## Bacillus subtilis pstS, Phosphate-binding protein PstS [P46338]

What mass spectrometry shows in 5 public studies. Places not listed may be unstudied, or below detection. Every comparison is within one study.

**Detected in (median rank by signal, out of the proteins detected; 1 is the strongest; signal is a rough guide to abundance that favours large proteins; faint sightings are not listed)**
- spores	rank 400 of 1300 (1 study)
- pellicle biofilm	rank 760 of 2500 (1 study)
- cultured cells	rank 820 of 1800 (1 study)
- spores and germinating cells	rank 980 of 1500 (1 study)

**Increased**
- 3% ethanol (60 min) vs untreated, in Bacillus subtilis PY79 wild-type cells: 7.4× (n=3)
- 3% ethanol (60 min) vs untreated, in rsbRA/rsbS stop-codon strain, in Bacillus subtilis PY79 cells with stop codons in rsbRA and rsbS and deletion of other stressosome components: 4.3× (n=3)
- 20 h vs 8 h of biofilm growth, in pellicle biofilm of Bacillus subtilis NCIB 3610: 6.5× (n=3)
- 32 h vs 8 h of biofilm growth, in pellicle biofilm of Bacillus subtilis NCIB 3610: 21× (n=3)